== 5577180, Ubiquitin carboxyl-terminal hydrolase, Aedes aegypti [Q16KA9] ==

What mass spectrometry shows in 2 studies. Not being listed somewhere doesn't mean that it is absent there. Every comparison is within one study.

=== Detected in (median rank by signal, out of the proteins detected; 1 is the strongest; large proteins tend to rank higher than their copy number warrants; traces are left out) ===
* embryo (Aedes aegypti with Wolbachia pipientis) — no. 340 of 1000 (1 study)
* testis (Aedes aegypti with Wolbachia pipientis) — no. 640 of 2400 (1 study)
* Aag-2 cells — no. 580 of 1400 (1 study)